**Escherichia coli with editing-deficient versus wild-type isoleucyl-tRNA synthetase, clpB deletion background, valine supplemented (rows 1–225 of 451)**

Escherichia coli expressing an editing-deficient isoleucyl-tRNA synthetase (IleRS) are compared with cells carrying the wild-type enzyme. Both strains lack the disaggregase ClpB and were grown with added valine. Excess valine drives its misincorporation at isoleucine codons when IleRS editing is disabled, producing widespread mistranslation and protein aggregation.

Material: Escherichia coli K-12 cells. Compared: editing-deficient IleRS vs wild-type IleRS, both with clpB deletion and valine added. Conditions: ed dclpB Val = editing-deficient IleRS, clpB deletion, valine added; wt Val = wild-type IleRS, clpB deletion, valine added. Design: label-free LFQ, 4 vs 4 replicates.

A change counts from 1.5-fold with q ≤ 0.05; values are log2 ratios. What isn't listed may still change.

Of 1983 proteins tested, 184 were higher and 267 lower in “ed dclpB Val” than in “wt Val”.

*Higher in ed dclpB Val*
UPF0716 protein FxsA (fxsA); +3.8, 4/4 agree
Starvation-sensing protein RspB (rspB); +3.7, 4/4 agree
Starvation-sensing protein RspA (rspA); +3.5, 4/4 agree
Formamidopyrimidine-DNA glycosylase (mutM); +3.2, 4/4 agree
Small heat shock protein IbpA (ibpA); +3.2, 4/4 agree
Uncharacterized protein YbfA (ybfA); +2.8, 4/4 agree
UPF0757 protein YmgG (ymgG); +2.8, 4/4 agree
Chaperone protein HtpG (htpG); +2.7, 4/4 agree
Uncharacterized protein YmgD (ymgD); +2.7, 4/4 agree
Chaperone protein DnaJ (dnaJ); +2.6, 4/4 agree
High-affinity choline transport protein (betT); +2.4, 4/4 agree
Chaperone protein DnaK (dnaK); +2.4, 4/4 agree
33 kDa chaperonin (hslO); +2.4, 4/4 agree
UPF0283 membrane protein YcjF (ycjF); +2.4, 4/4 agree
UPF0098 protein YbcL (ybcL); +2.3, 2/2 agree
Trehalose-6-phosphate hydrolase (treC); +2.3, 4/4 agree
Proton/glutamate-aspartate symporter (gltP); +2.3, 4/4 agree
Co-chaperonin GroES (groES); +2.3, 4/4 agree
ATP-dependent protease subunit HslV (hslV); +2.3, 4/4 agree
Serine transporter SdaC (sdaC); +2.3, 4/4 agree
D-mannonate oxidoreductase (uxuB); +2.2, 4/4 agree
Ras-like GTPase YcjX (ycjX); +2.2, 4/4 agree
N-acetylneuraminate lyase (nanA); +2.2, 4/4 agree
Chaperonin GroEL (groEL); +2.2, 4/4 agree
Protein GrpE (grpE); +2.2, 4/4 agree
Betaine aldehyde dehydrogenase (betB); +2.1, 4/4 agree
Lon protease (lon); +1.9, 4/4 agree
Acyl-coenzyme A dehydrogenase (fadE); +1.7, 4/4 agree
UPF0250 protein YbeD (ybeD); +1.6, 4/4 agree
Chaperedoxin (cnoX); +1.6, 4/4 agree
Sulfate/thiosulfate import ATP-binding protein CysA (cysA); +1.6, 4/4 agree
Heat shock protein HslJ (hslJ); +1.5, 4/4 agree
Glycine betaine/proline betaine-binding periplasmic protein (proX); +1.5, 4/4 agree
Anaerobic ribonucleoside-triphosphate reductase (nrdD); +1.4, 4/4 agree
Biotin synthase (bioB); +1.4, 4/4 agree
ATP-dependent protease ATPase subunit HslU (hslU); +1.4, 4/4 agree
Ribosomal RNA large subunit methyltransferase E (rlmE); +1.4, 4/4 agree
D-lactate dehydrogenase (ldhA); +1.4, 4/4 agree
Phosphoadenosine 5'-phosphosulfate reductase (cysH); +1.4, 4/4 agree
Uncharacterized protein YnfD (ynfD); +1.3, 3/3 agree
UPF0194 membrane protein YbhG (ybhG); +1.3, 4/4 agree
RNA-binding protein Hfq (hfq); +1.3, 4/4 agree
Ribosome-associated inhibitor A (raiA); +1.3, 4/4 agree
Uncharacterized protein YebG (yebG); +1.2, 4/4 agree
PhoH-like protein (ybeZ); +1.2, 4/4 agree
Putative selenoprotein YdfZ (ydfZ); +1.2, 4/4 agree
Zinc/cadmium/lead-transporting P-type ATPase (zntA); +1.2, 4/4 agree
Thiosulfate-binding protein (cysP); +1.2, 4/4 agree
Phage shock protein A (pspA); +1.2, 4/4 agree
ATP-dependent dethiobiotin synthetase BioD 1 (bioD1); +1.2, 4/4 agree
ATP-dependent Clp protease adapter protein ClpS (clpS); +1.2, 4/4 agree
ATP-dependent Clp protease ATP-binding subunit ClpA (clpA); +1.2, 4/4 agree
Phage shock protein B (pspB); +1.1, 4/4 agree
Sigma factor-binding protein Crl (crl); +1.1, 4/4 agree
RNA polymerase sigma factor RpoS (rpoS); +1.1, 4/4 agree
FKBP-type 16 kDa peptidyl-prolyl cis-trans isomerase (fkpB); +1.1, 4/4 agree
UPF0482 protein YnfB (ynfB); +1.1, 4/4 agree
4-hydroxy-3-methylbut-2-enyl diphosphate reductase (ispH); +1.1, 4/4 agree
Pyruvate formate-lyase 1-activating enzyme (pflA); +1.1, 4/4 agree
Protein-methionine-sulfoxide reductase catalytic subunit MsrP (msrP); +1.1, 4/4 agree
Probable multidrug ABC transporter ATP-binding protein YbhF (ybhF); +1.1, 4/4 agree
Lipopolysaccharide assembly protein A (lapA); +1.1, 4/4 agree
Isoleucine--tRNA ligase (ileS); +1.0, 4/4 agree
Phosphate-binding protein PstS (pstS); +1.0, 4/4 agree
Long-chain-fatty-acid--CoA ligase (fadD); +1.0, 4/4 agree
Outer membrane lipoprotein SlyB (slyB); +1.0, 4/4 agree
High-affinity gluconate transporter (gntT); +1.0, 4/4 agree
NADPH-dependent aldehyde reductase YqhD (yqhD); +1.0, 4/4 agree
Sulfate-binding protein (sbp); +1.0, 4/4 agree
Cell division protein ZapB (zapB); +1.0, 4/4 agree
Uncharacterized protein YdeI (ydeI); +1.0, 4/4 agree
Acetolactate synthase isozyme 1 small subunit (ilvN); +1.0, 3/3 agree
Sulfate transport system permease protein CysW (cysW); +1.0, 4/4 agree
Outer membrane protein X (ompX); +0.9, 4/4 agree
Phage shock protein C (pspC); +0.9, 3/3 agree
Sodium/glutamate symporter (gltS); +0.9, 2/2 agree
Transcriptional repressor NrdR (nrdR); +0.9, 4/4 agree
Protein YciN (yciN); +0.9, 4/4 agree
Glyceraldehyde-3-phosphate dehydrogenase A (gapA); +0.9, 4/4 agree
Phosphocarrier protein HPr (ptsH); +0.9, 4/4 agree
Mannonate dehydratase (uxuA); +0.9, 4/4 agree
Malate:quinone oxidoreductase (mqo); +0.9, 4/4 agree
Protein YqjC (yqjC); +0.9, 4/4 agree
Uncharacterized lipoprotein YceB (yceB); +0.9, 4/4 agree
Integration host factor subunit alpha (ihfA); +0.9, 4/4 agree
Agmatinase (speB); +0.9, 4/4 agree
L-cystine transporter TcyP (tcyP); +0.9, 4/4 agree
Protein-export protein SecB (secB); +0.9, 3/3 agree
Stationary-phase-induced ribosome-associated protein (sra); +0.9, 4/4 agree
Acetolactate synthase isozyme 1 large subunit (ilvB); +0.9, 4/4 agree
Polyamine aminopropyltransferase (speE); +0.9, 4/4 agree
Ribosomal RNA small subunit methyltransferase J (rsmJ); +0.9, 4/4 agree
Iron-sulfur cluster carrier protein (mrp); +0.8, 4/4 agree
Putative glucose-6-phosphate 1-epimerase (yeaD); +0.8, 4/4 agree
Inner membrane lipoprotein DcrB (dcrB); +0.8, 4/4 agree
Regulator of sigma D (rsd); +0.8, 4/4 agree
Prophage repressor CohE (cohE); +0.8, 4/4 agree
Acetate kinase (ackA); +0.8, 4/4 agree

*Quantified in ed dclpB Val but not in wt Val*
Uncharacterized protein YegR (yegR); 4/4 replicates
Small heat shock protein IbpB (ibpB); 4/4 replicates
PTS system trehalose-specific EIIBC component (treB); 4/4 replicates

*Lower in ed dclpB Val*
Multidrug resistance protein MdtF (mdtF); -5.1, 3/3 agree
Ribonucleoside-diphosphate reductase 2 subunit alpha (nrdE); -4.4, 4/4 agree
Multidrug resistance protein MdtE (mdtE); -3.8, 4/4 agree
Glutamate decarboxylase beta (gadB); -3.6, 4/4 agree
Acid stress chaperone HdeB (hdeB); -3.6, 4/4 agree
Protein HdeD (hdeD); -3.6, 3/3 agree
PKHD-type hydroxylase YbiX (ybiX); -3.5, 4/4 agree
Glutamate decarboxylase alpha (gadA); -3.3, 3/3 agree
Uncharacterized HTH-type transcriptional regulator YdcI (ydcI); -3.1, 3/3 agree
Glutamate/gamma-aminobutyrate antiporter (gadC); -3.1, 4/4 agree
Outer membrane protein Slp (slp); -3.0, 4/4 agree
Enterobactin synthase component B (entB); -2.9, 4/4 agree
Catecholate siderophore receptor Fiu (fiu); -2.9, 4/4 agree
Isochorismate synthase EntC (entC); -2.8, 4/4 agree
NADP/NAD-dependent aldehyde dehydrogenase PuuC (puuC); -2.8, 3/3 agree
Acid stress chaperone HdeA (hdeA); -2.8, 2/2 agree
Enterobactin biosynthesis protein YbdZ (ybdZ); -2.7, 2/2 agree
D-tagatose-1,6-bisphosphate aldolase subunit GatZ (gatZ); -2.6, 4/4 agree
Phospho-2-dehydro-3-deoxyheptonate aldolase, Tyr-sensitive (aroF); -2.6, 4/4 agree
Enterobactin synthase component E (entE); -2.3, 4/4 agree
Uncharacterized protein YebV (yebV); -2.3, 3/3 agree
Ferric enterobactin transport ATP-binding protein FepC (fepC); -2.3, 2/2 agree
Gamma-glutamylputrescine oxidoreductase (puuB); -2.3, 2/2 agree
Enterobactin synthase component F (entF); -2.2, 4/4 agree
Gamma-glutamylputrescine synthetase PuuA (puuA); -2.2, 3/3 agree
Ferrienterobactin receptor (fepA); -2.1, 4/4 agree
Colicin I receptor (cirA); -2.1, 4/4 agree
Deferrochelatase (efeB); -2.0, 4/4 agree
2,3-dihydro-2,3-dihydroxybenzoate dehydrogenase (entA); -2.0, 4/4 agree
Maltose operon periplasmic protein (malM); -1.9, 4/4 agree
Glutamate-pyruvate aminotransferase AlaA (alaA); -1.9, 4/4 agree
Galactitol 1-phosphate 5-dehydrogenase (gatD); -1.8, 4/4 agree
Fatty acid metabolism regulator protein (fadR); -1.8, 4/4 agree
Cytoplasmic trehalase (treF); -1.8, 4/4 agree
Transcriptional regulatory protein RstA (rstA); -1.7, 4/4 agree
Uncharacterized protein YbjX (ybjX); -1.7, 2/2 agree
Maltoporin (lamB); -1.7, 4/4 agree
Glycogen phosphorylase (glgP); -1.7, 4/4 agree
Cytoplasmic alpha-amylase (amyA); -1.7, 4/4 agree
Phytase AppA (appA); -1.6, 4/4 agree
23S rRNA 5-hydroxycytidine C2501 synthase (rlhA); -1.6, 4/4 agree
UDP-galactopyranose mutase (glf); -1.6, 4/4 agree
L-lysine 2,3-aminomutase (epmB); -1.6, 3/3 agree
4-aminobutyrate aminotransferase PuuE (puuE); -1.6, 3/3 agree
5-methyltetrahydropteroyltriglutamate--homocysteine methyltransferase (metE); -1.5, 4/4 agree
Cation efflux system protein CusA (cusA); -1.5, 4/4 agree
Lactaldehyde dehydrogenase (aldA); -1.5, 4/4 agree
Probable pyridine nucleotide-disulfide oxidoreductase RclA (rclA); -1.5, 4/4 agree
Uncharacterized protein YddB (yddB); -1.5, 4/4 agree
Ribosomal protein uS12 methylthiotransferase RimO (rimO); -1.5, 4/4 agree
Hydroxamate siderophore receptor FhuE (fhuE); -1.4, 4/4 agree
PTS system galactitol-specific EIIA component (gatA); -1.4, 3/3 agree
Lipopolysaccharide 1,2-glucosyltransferase (waaJ); -1.4, 4/4 agree
Glutathione hydrolase proenzyme (ggt); -1.4, 4/4 agree
D-tagatose-1,6-bisphosphate aldolase subunit GatY (gatY); -1.4, 4/4 agree
Cyclopropane-fatty-acyl-phospholipid synthase (cfa); -1.4, 4/4 agree
Amino-acid acetyltransferase (argA); -1.4, 4/4 agree
T-protein (tyrA); -1.4, 4/4 agree
Uncharacterized protein YjjU (yjjU); -1.4, 4/4 agree
Fe(3+) dicitrate transport protein FecA (fecA); -1.3, 4/4 agree
HTH-type transcriptional regulator PuuR (puuR); -1.3, 4/4 agree
Maltose/maltodextrin-binding periplasmic protein (malE); -1.3, 4/4 agree
Iron(3+)-hydroxamate import ATP-binding protein FhuC (fhuC); -1.3, 4/4 agree
sn-glycerol-3-phosphate import ATP-binding protein UgpC (ugpC); -1.3, 4/4 agree
Uncharacterized protein YoaC (yoaC); -1.3, 4/4 agree
Methionine synthase (metH); -1.3, 4/4 agree
Gamma-aminobutyraldehyde dehydrogenase (patD); -1.3, 4/4 agree
Glucose-1-phosphate adenylyltransferase (glgC); -1.3, 4/4 agree
Glycogen debranching enzyme (glgX); -1.3, 4/4 agree
Uncharacterized metal-dependent hydrolase YjjV (yjjV); -1.3, 4/4 agree
DNA-cytosine methyltransferase (dcm); -1.3, 4/4 agree
Phosphate acyltransferase (plsX); -1.3, 4/4 agree
Maltodextrin phosphorylase (malP); -1.2, 4/4 agree
Replicative DNA helicase DnaB (dnaB); -1.2, 4/4 agree
Transcriptional repressor IclR (iclR); -1.2, 3/3 agree
Probable zinc protease PqqL (pqqL); -1.2, 4/4 agree
Dihydroorotate dehydrogenase (quinone) (pyrD); -1.2, 4/4 agree
Uncharacterized HTH-type transcriptional regulator YeiE (yeiE); -1.2, 4/4 agree
Type IV methyl-directed restriction enzyme EcoKMrr (mrr); -1.2, 4/4 agree
Uncharacterized GST-like protein YibF (yibF); -1.2, 4/4 agree
HTH-type transcriptional regulator CueR (cueR); -1.1, 4/4 agree
Uracil permease (uraA); -1.1, 3/3 agree
Alcohol dehydrogenase, propanol-preferring (adhP); -1.1, 4/4 agree
GDP-mannose pyrophosphatase (nudK); -1.1, 4/4 agree
HTH-type transcriptional regulator RpiR (rpiR); -1.1, 4/4 agree
Lipid kinase YegS (yegS); -1.1, 3/3 agree
Cardiolipin synthase B (clsB); -1.1, 4/4 agree
dTDP-4-dehydrorhamnose 3,5-epimerase (rfbC); -1.1, 4/4 agree
D-erythrose-4-phosphate dehydrogenase (epd); -1.1, 4/4 agree
Xaa-Pro aminopeptidase (pepP); -1.1, 4/4 agree
Soluble pyridine nucleotide transhydrogenase (sthA); -1.1, 4/4 agree
Iron-sulfur cluster assembly protein SufA (sufA); -1.1, 3/3 agree
Glutathione-regulated potassium-efflux system protein KefC (kefC); -1.0, 4/4 agree
Putative acyl-CoA dehydrogenase AidB (aidB); -1.0, 4/4 agree
Endo-type membrane-bound lytic murein transglycosylase A (emtA); -1.0, 4/4 agree
PTS system galactitol-specific EIIC component (gatC); -1.0, 4/4 agree
Uncharacterized protein YacC (yacC); -1.0, 4/4 agree
HTH-type transcriptional regulator AscG (ascG); -1.0, 3/3 agree
Bifunctional ligase/repressor BirA (birA); -1.0, 4/4 agree

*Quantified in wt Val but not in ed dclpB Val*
Transcriptional regulator GadE (gadE); 4/4 replicates
Glutaminase 1 (glsA1); 4/4 replicates
Iron(III) enterobactin esterase (fes); 4/4 replicates
Diguanylate cyclase DgcM (dgcM); 4/4 replicates
Peptide deformylase (def); 4/4 replicates
Transcriptional regulatory protein CusR (cusR); 4/4 replicates
DNA topoisomerase 3 (topB); 4/4 replicates
Ferric siderophore reductase (fhuF); 4/4 replicates
Nitrogen regulatory protein GlnK (glnK); 4/4 replicates
Glutamine transport system permease protein GlnP (glnP); 4/4 replicates
Inner membrane protein YlaC (ylaC); 4/4 replicates
Protein YffB (yffB); 4/4 replicates
Ferric citrate uptake sigma factor regulator FecR (fecR); 4/4 replicates
Acyl-CoA thioester hydrolase YciA (yciA); 4/4 replicates
Putative lipopolysaccharide biosynthesis O-acetyl transferase WbbJ (wbbJ); 4/4 replicates
Cytochrome bd-II ubiquinol oxidase subunit 1 (appC); 4/4 replicates
Diguanylate cyclase DgcP (dgcP); 4/4 replicates
Glycerate 3-kinase (glxK); 4/4 replicates
5-oxoprolinase subunit B (pxpB); 4/4 replicates
HTH-type transcriptional regulator UidR (uidR); 4/4 replicates
Maltose/maltodextrin import ATP-binding protein MalK (malK); 4/4 replicates
Transposase InsH for insertion sequence element IS5U (insH21/insH11/insH10/…); 4/4 replicates
Probable cyclic di-GMP phosphodiesterase PdeI (pdeI); 4/4 replicates
Probable 3-deoxy-manno-octulosonic acid transferase (waaZ); 4/4 replicates
D-malate dehydrogenase [decarboxylating] (dmlA); 4/4 replicates

Heat-shock chaperones and proteases rise several-fold in the editing-deficient strain: DnaK, DnaJ, GrpE, GroEL, GroES, HtpG, IbpA, HslV, HslO and Lon. This fits a load of misfolded protein. Acid-resistance proteins (GadA, GadB, GadC, HdeA, HdeB, HdeD, MdtEF) and the enterobactin siderophore system (EntB, EntC, EntE, EntF, FepA, Fiu, CirA) are lower.